GRE2 (NADPH-dependent methylglyoxal reductase GRE2), Saccharomyces cerevisiae [Q12068]

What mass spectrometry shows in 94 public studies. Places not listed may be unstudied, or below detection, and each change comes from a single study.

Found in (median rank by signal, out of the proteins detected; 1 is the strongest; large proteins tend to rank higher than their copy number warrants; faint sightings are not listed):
colonies	#620 of 2500 (1 study)
cultured cells	#740 of 3000 (87 studies, middle half 520 to 1100)
meiotic cells	#1700 of 2600 (1 study)

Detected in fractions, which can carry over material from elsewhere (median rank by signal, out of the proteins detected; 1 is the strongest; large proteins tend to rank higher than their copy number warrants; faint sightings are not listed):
cultured cells, soluble fraction	#420 of 2700 (2 studies, 390 to 440)

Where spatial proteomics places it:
cytosol	yeast cells

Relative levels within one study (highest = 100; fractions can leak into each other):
fractions of cultured cells: whole 100, crude membranes 12, ER membranes, Rtn1 immunoisolation 12, carbonate-washed membranes 4
fractions of cultured cells: cytosol 100, 24,000 g pellet 15, 12,000 g pellet 13, 6,000 g pellet 12, down to 1,000 g pellet 6

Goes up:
Saccharomyces cerevisiae P1 strain colonies grown 4 days on GMA medium; whi2 deletion vs wild type: 1.8x (n=3)
Saccharomyces cerevisiae P1 strain colonies grown 4 days on GMA medium; psr1 psr2 double deletion vs wild type: 2.1x (n=3)
wild-type Saccharomyces cerevisiae cells grown in SCD medium; tunicamycin (4 h) vs untreated: 3.1x (n=4)
wild-type Saccharomyces cerevisiae cells grown in SCD medium; tunicamycin (4 h) vs untreated, in rpn4 deletion cells: 2.5x (n=4)
Saccharomyces cerevisiae chemostat cultures at dilution rate 0.2 per hour; nitrogen limitation (C/N 50) vs carbon limitation: 1.9x (n=2)
Saccharomyces cerevisiae chemostat cultures at dilution rate 0.2 per hour; nitrogen limitation (C/N 115) vs carbon limitation: 2x (n=2)
Saccharomyces cerevisiae cells grown in synthetic complete glucose medium; ups1Δ vs wild type: 3x (n=4)
Saccharomyces cerevisiae cells; 42 °C for 60 min vs 25 °C, Hsf1-depleted Msn2/4-deleted cells: 6.1x (n=3)
Saccharomyces cerevisiae cells; 37 °C for 60 min vs 25 °C, Hsf1-depleted Msn2/4-deleted cells: 4.5x (n=3)
Saccharomyces cerevisiae cells; Hsf1 depletion with Msn2/Msn4 deletion vs wild type, at 37 °C for 60 min: 4.6x (n=3)
Saccharomyces cerevisiae cells; Hsf1 depletion with Msn2/Msn4 deletion vs wild type, at 42 °C for 60 min: 6.2x (n=3)
Saccharomyces cerevisiae BY4741 yeast cells; GC7 vs no GC7, both in spe1 deletion under 6 h nitrogen starvation: 1.7x (n=4)
Saccharomyces cerevisiae wild-type BY4742 cells grown in SCD medium; H2O2 (0.4 mM, 1 h) vs unstressed, wild-type strain: 3.6x (n=4)
Saccharomyces cerevisiae homogenic eIF4G1-only strain cells grown in SCD medium; H2O2 (0.4 mM, 1 h) vs unstressed, eIF4G1-only strain: 3.1x (n=4)
Saccharomyces cerevisiae homogenic eIF4G2-only strain cells grown in SCD medium; H2O2 (0.4 mM, 1 h) vs unstressed, eIF4G2-only strain: 2.7x (n=3)
clarified lysate of Saccharomyces cerevisiae BY4742 cells from log-phase culture; desiccated and rehydrated soluble fraction vs total lysate: 2.2x (n=3)
whole-cell homogenate of Saccharomyces cerevisiae (strain SSY122) cells grown in SCD medium; 8 mM DTT (2 h) vs untreated: 2.2x (n=3)
whole-cell homogenate of Saccharomyces cerevisiae (strain SSY122) cells grown in SCD medium; 2 ug/ml tunicamycin (3 h) vs untreated: 1.7x (n=3)
whole-cell lysates of W303 yeast expressing V5-Pdr3; PSD1 overexpression import stress vs no stress: 2.2x (n=3)
haploid Saccharomyces cerevisiae cells grown in SCD medium; prior heat shock vs no heat shock, 1 h glucose starvation with antimycin A: 1.7x (n=4)

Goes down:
glucose-limited chemostat cultures of Saccharomyces cerevisiae CEN.PK113-7D; two-compartment scale-down system with glucose gradients vs single well-mixed chemostat: 2.4x (n=18)
Saccharomyces cerevisiae cells; 42 °C for 60 min vs 25 °C, wild type: 3.6x (n=3)
Saccharomyces cerevisiae cells; 37 °C for 60 min vs 25 °C, wild type: 3.2x (n=3)
Saccharomyces cerevisiae BY4741 rrp6 deletion cells vs Saccharomyces cerevisiae BY4741 wild-type cells; rrp6 deletion vs wild type, both naive: 1.5x (n=4)
Saccharomyces cerevisiae W303-derived yeast cells; pho81 deletion vs wild type, both under phosphate starvation: 1.8x (n=3)
Saccharomyces cerevisiae W303-derived yeast cells; atg13 pho81 double deletion vs wild type, both under phosphate starvation: 1.7x (n=3)
Saccharomyces cerevisiae cells; ethanol vs glucose as carbon source, wild type: 1.9x (n=4)
whole-cell lysates of W303 yeast expressing V5-Pdr3; Su9 presequence-Mge1 vs native Mge1, both under PSD1 overexpression stress: 2.2x (n=3)
whole cells of Saccharomyces cerevisiae strain BY4741; oleate vs glucose as carbon source: 4.2x (n=4)

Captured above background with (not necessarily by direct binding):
anti-GFP pull-downs from Saccharomyces cerevisiae rho0 cells lacking mitochondrial DNA grown in galactose medium; Hsp78-GFP pull-down vs control pull-down, both in rho0 cells: quantified only in rho0 Hsp78-GFP (n=4)
pull-downs with peptide-coupled SulfoLink beads from cytosolic fractions of Saccharomyces cerevisiae grown on glycerol medium; Tom6 wild-type trap-peptide pull-down vs cysteine-blocked control beads: 3x (n=3)
pull-downs with peptide-coupled SulfoLink beads from cytosolic fractions of Saccharomyces cerevisiae grown on glycerol medium; Tom6 Pfa trap-peptide pull-down vs cysteine-blocked control beads: 3.1x (n=3)

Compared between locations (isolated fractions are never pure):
Saccharomyces cerevisiae cells expressing Elo3 bait grown in SCD complete medium; Elo3-isolated ER membranes vs whole cell lysate: 4.3x lower (n=3)
Saccharomyces cerevisiae cells expressing Rtn1 bait grown in SCD complete medium; Rtn1-isolated ER membranes vs whole cell lysate: 4.4x lower (n=3)